Homo sapiens ISG20 (Interferon-stimulated gene 20 kDa protein) (entries 1 to 159 of 318)

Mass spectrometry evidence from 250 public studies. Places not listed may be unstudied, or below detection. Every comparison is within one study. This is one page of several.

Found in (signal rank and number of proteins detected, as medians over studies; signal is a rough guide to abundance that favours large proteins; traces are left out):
Ramos cells: no. 550 of 5500 (4 studies, 460 to 1200)
SK-MEL-239 cells: no. 560 of 4700 (1 study)
HMy2.C1R cells: no. 740 of 7700 (1 study)
jejunal enterocytes: no. 910 of 6200 (1 study)
induced regulatory T cells: no. 760 of 3500 (1 study)
memory T cells: no. 960 of 5500 (1 study)
kidney cortex: no. 420 of 960 (1 study)
monocyte-derived macrophages: no. 890 of 4300 (3 studies, 410 to 1600)
regulatory T cells: no. 800 of 3100 (1 study)
THP-1 cells (Homo sapiens with Mycobacterium marinum): no. 870 of 3100 (1 study)
upper respiratory tract swabs (Homo sapiens with Severe acute respiratory syndrome coronavirus 2): no. 570 of 1200 (1 study)
activated CD4+ T cells: no. 960 of 3400 (1 study)
chronic lymphocytic leukemia cells: no. 1000 of 3800 (3 studies, 1000 to 1300)
jejunal mucosa: no. 1400 of 6400 (1 study)
SD-1 cells: no. 1300 of 5700 (1 study)
MM.1S cells: no. 1400 of 5400 (7 studies, 880 to 3700)
articular chondrocytes: no. 1600 of 7200 (1 study)
naive T cells: no. 1400 of 5400 (1 study)
Burkitt lymphoma tumor: no. 1300 of 4900 (1 study)
RPMI-8226 cells: no. 1400 of 4900 (3 studies, 330 to 3700)
naive B cells: no. 1200 of 3300 (2 studies, 1000 to 1300)
monocyte-derived mature dendritic cells (Homo sapiens with Human alphaherpesvirus 2): no. 1300 of 3900 (1 study)
CD4+CCR6+ T cells: no. 1500 of 5000 (1 study)
macrophages: no. 1300 of 3900 (1 study)
mature monocyte-derived dendritic cells: no. 1300 of 3800 (1 study)
CD4+ T cells: no. 1500 of 5300 (2 studies, 1200 to 1900)
monocyte-derived mature dendritic cells: no. 1300 of 3900 (1 study)
mature monocyte-derived dendritic cells (Homo sapiens with human herpesvirus 2): no. 1300 of 3800 (1 study)
B cells: no. 1200 of 2900 (3 studies, 160 to 1800)
monocyte-derived mature dendritic cells (Homo sapiens with Human alphaherpesvirus 1): no. 1400 of 3900 (1 study)
CD3+ T cells: no. 1200 of 3100 (1 study)
A375R cells: no. 1700 of 5600 (1 study)
bone marrow plasma cells: no. 1600 of 4900 (2 studies, 520 to 2700)
mature monocyte-derived dendritic cells (Homo sapiens with human herpesvirus 1): no. 1400 of 3800 (1 study)
neutrophils: no. 1600 of 5000 (1 study)
HFF-1 cells (Homo sapiens with Human betaherpesvirus 5): no. 1700 of 5100 (1 study)
B-ALL cells: no. 1000 of 1800 (1 study)
tonsil: no. 1700 of 5000 (1 study)
breast tumor: no. 1500 of 4100 (3 studies, 990 to 2500)
head and neck squamous cell carcinoma tumor: no. 2400 of 9200 (1 study)
conventional CD4+ T cells: no. 1300 of 3000 (1 study)
bronchial epithelial cells (Homo sapiens with Severe acute respiratory syndrome coronavirus 2): no. 1800 of 5400 (1 study)
lymphoblastoid cells: no. 1500 of 3600 (2 studies, 1500 to 1600)
infected red blood cells (Plasmodium falciparum with Homo sapiens): no. 1100 of 1900 (1 study)
A549 cells (Homo sapiens with Influenza A virus): no. 1900 of 5600 (3 studies, 860 to 2600)
ocular surface: no. 1100 of 1600 (1 study)
OCI-Ly1 cells: no. 2400 of 7900 (1 study)
OE19 cells: no. 1600 of 3200 (1 study)
T cells: no. 1700 of 4000 (5 studies, 1200 to 2600)
OKF6/TERT1 cells: no. 1800 of 4100 (1 study)
pelvis: no. 2100 of 5400 (1 study)
SK-MEL-28 cells: no. 3000 of 11000 (1 study)
bronchial epithelial cells (Homo sapiens with Severe acute respiratory syndrome-related coronavirus): no. 2200 of 5400 (1 study)
KMS-34 cells: no. 2000 of 4700 (1 study)
kidney: no. 1600 of 2900 (1 study)
primary hepatocytes: no. 2300 of 5400 (2 studies, 1700 to 2800)
pelvis bone marrow: no. 2300 of 5500 (1 study)
NCI-H2030 cells: no. 2500 of 6200 (1 study)
MFM223 and MDA-MB-231 cells: no. 2700 of 6900 (1 study)
intestinal organoid monolayers (Homo sapiens with microbial community): no. 2600 of 6300 (1 study)
CD8+ T cells: no. 1600 of 2400 (2 studies, 1400 to 1700)
Calu-3 cells (Homo sapiens with Severe acute respiratory syndrome coronavirus 2): no. 2800 of 7500 (2 studies, 2500 to 3200)
skin organoid epidermis: no. 2700 of 7100 (1 study)
bronchoalveolar lavage fluid: no. 2200 of 4600 (1 study)
RERF-LC-KJ cells: no. 1900 of 3300 (1 study)
blood neutrophils: no. 2100 of 4000 (6 studies, 1600 to 2900)
cartilage chondrocytes: no. 1900 of 3100 (1 study)
lung: no. 3200 of 8800 (3 studies, 1900 to 3900)
vertebra: no. 2600 of 5700 (1 study)
bronchial epithelial cells: no. 2500 of 5500 (1 study)
A375 cells: no. 2700 of 6100 (11 studies, middle half 2200 to 3400)
peripheral blood mononuclear cells: no. 2700 of 6100 (4 studies, 730 to 3500)
colorectal tumor: no. 3200 of 8000 (2 studies, 2800 to 3500)
keratinocytes: no. 2200 of 4000 (1 study)
KM12 cells: no. 2900 of 6700 (1 study)
JeKo-1 cells: no. 2700 of 5500 (1 study)
SeAx cells: no. 2100 of 3500 (1 study)
tear fluid: no. 2000 of 3200 (2 studies, 1900 to 2100)
EA.hy926 cells: no. 3200 of 7900 (2 studies, 2600 to 3800)
lung tumor: no. 2700 of 5700 (4 studies, 2100 to 3600)
blood: no. 2100 of 3400 (1 study)
oral squamous cell carcinoma: no. 2500 of 4600 (1 study)
stratum corneum: no. 2200 of 3500 (1 study)
thymus: no. 2100 of 3100 (1 study)
umbilical vein endothelial cells: no. 3000 of 6200 (2 studies, 2000 to 4100)
ileum: no. 2300 of 3500 (1 study)
Huh7 cells (Homo sapiens with Severe acute respiratory syndrome coronavirus 2): no. 2600 of 4200 (1 study)
MDA-MB-415 cells: no. 2600 of 4000 (1 study)
LS1034 cells: no. 3600 of 7900 (1 study)
colon mucosa: no. 2700 of 4600 (2 studies, 2500 to 2900)
skull: no. 2900 of 5100 (1 study)
iPSC-derived macrophages: no. 3000 of 5300 (1 study)
T2 cells: no. 2800 of 4700 (1 study)
lung microvascular endothelial cells: no. 2800 of 4600 (1 study)
colon: no. 3200 of 5800 (2 studies, 2200 to 4200)
liver: no. 2900 of 4800 (2 studies, 2500 to 3400)
jejunal enteroids: no. 3500 of 6700 (1 study)
AMO-1 cells: no. 3100 of 5300 (1 study)
nasal epithelium ALI culture (Homo sapiens with Severe acute respiratory syndrome coronavirus 2): no. 2800 of 4300 (1 study)
vertebra bone marrow: no. 3200 of 5400 (1 study)
rectal cancer: no. 2800 of 4000 (1 study)
NCI-H660 cells: no. 4300 of 9500 (1 study)
Capan-2 cells: no. 3100 of 4900 (1 study)
SEM cells: no. 4000 of 8100 (1 study)
AsPC-1 cells: no. 3700 of 6700 (1 study)
2-cell embryo: no. 3500 of 6100 (1 study)
skull bone marrow: no. 3000 of 4300 (1 study)
A549 cells: no. 3900 of 7200 (9 studies, middle half 1600 to 4600)
mobilized peripheral blood CD34+ cells: no. 4200 of 8300 (1 study)
giant cell tumor of bone cells: no. 3900 of 7000 (1 study)
melanoma: no. 3600 of 6100 (2 studies, 3200 to 4100)
lung adenocarcinoma cells: no. 4000 of 7100 (2 studies, 3800 to 4200)
SW1463 cells: no. 4400 of 8600 (1 study)
SW1990 cells: no. 4000 of 7000 (1 study)
tumor pericytes: no. 3600 of 5600 (1 study)
SK-MEL-2 cells: no. 4300 of 8000 (1 study)
colon organoids: no. 4200 of 7400 (1 study)
prostate cancer organoids: no. 4200 of 7100 (1 study)
lung endothelial cells: no. 4600 of 8500 (1 study)
cultured cancer cells: no. 4500 of 8300 (1 study)
PC-3 cells: no. 4300 of 7500 (3 studies, 2800 to 5200)
NCI-H929 cells: no. 4600 of 8500 (1 study)
low-grade serous ovarian carcinoma cell lines: no. 3800 of 5500 (1 study)
ovarian tumor: no. 4600 of 8100 (2 studies, 3500 to 5700)
KM12C cells: no. 4200 of 6800 (1 study)
MCF7 cells: no. 4500 of 7800 (3 studies, 1000 to 5500)
RKO cells: no. 4400 of 7300 (1 study)
brain endothelial cells: no. 4800 of 8500 (1 study)
U2OS cells: no. 4800 of 8700 (1 study)
SNU-C5 cells: no. 4700 of 8000 (1 study)
Huh7 cells: no. 5200 of 9500 (2 studies, 3800 to 6600)
SNU-C5 cells (Homo sapiens with Escherichia coli): no. 5100 of 9100 (1 study)
kidney endothelial cells: no. 5000 of 8500 (1 study)
Jurkat cells: no. 4700 of 7500 (1 study)
colorectal cancer organoids: no. 4300 of 6200 (1 study)
CD8+ CAR-T cells: no. 4400 of 6400 (1 study)
placenta barrier model: no. 4700 of 7000 (1 study)
LNCaP cells: no. 5300 of 8800 (1 study)
mesenchymal stem cells: no. 4700 of 6800 (1 study)
leukemic stem/progenitor cells: no. 5000 of 7800 (1 study)
lymphoma cell lines: no. 5500 of 9100 (1 study)
SW480 cells: no. 4800 of 6900 (1 study)
LM2 cells: no. 5100 of 7400 (1 study)
SK-MEL-147 cells: no. 5300 of 8000 (1 study)
HFFF-TERT fibroblasts (Homo sapiens with Human betaherpesvirus 5): no. 5200 of 7800 (1 study)
LS180 cells: no. 6200 of 11000 (1 study)
RC-K8 cells: no. 5400 of 7800 (1 study)
HT-1080 cells: no. 5800 of 8900 (1 study)
HUVEC: no. 5700 of 8500 (1 study)
HT-29 cells: no. 6300 of 9400 (2 studies, 5800 to 6800)

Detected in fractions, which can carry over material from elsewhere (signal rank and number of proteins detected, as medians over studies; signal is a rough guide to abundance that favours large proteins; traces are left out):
pancreatic cancer cell lines, cell surface: no. 910 of 3600 (1 study)

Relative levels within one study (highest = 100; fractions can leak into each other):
thyroid cancer cells 100, pancreas cancer cell lines 40, skin cancer cell lines 34, prostate cancer cell lines 33, down to bone cancer cell lines 7
SK-BR-3 cells 100, MCF7 cells 49, BT-549 cells 43, HCC70 cells 37, down to HCC1187 cells 24
HCC38 cells 100, MCF7 cells 86, HCC1143 cells 61, MDA-MB-157 cells 55, down to BT-20 cells 29
SUM185PE cells 100, HCC1599 cells 74, HCC1937 cells 50, MDA-MB-231 cells 44, down to HCC2157 cells 31
SD-1 cells 100, SET-2 cells 7, RS4;11 cells 2, UT-7 cells 2, down to HEL92.1.7 cells 1
A375 cells 100, SK-MEL-3 cells 31, G-361 cells 15, RPMI-7951 cells 9, down to SK-MEL-1 cells 2
MN-60 cells 100, COG-LL-356h cells 99, CCRF-SB cells 76, TMD5 cells 51, down to Jurkat cells 11
PLC/PRF/5 cells 100, Huh7 cells 52, HLF cells 50, HuH-6 cells 40, down to SNU-387 cells 4